Os01g0866700 protein (Os01g0866700) in Oryza sativa

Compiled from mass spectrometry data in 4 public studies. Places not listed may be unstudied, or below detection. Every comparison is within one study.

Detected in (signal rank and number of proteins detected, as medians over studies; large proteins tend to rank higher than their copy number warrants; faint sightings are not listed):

- leaf — #1000 of 7700 (2 studies, 1000 to 1100)
- seed — #1300 of 6000 (1 study)
- shoot (Oryza sativa with Rhizoctonia solani) — #1500 of 4300 (1 study)
- shoot — #1600 of 4300 (1 study)
- seedling — #2800 of 4200 (1 study)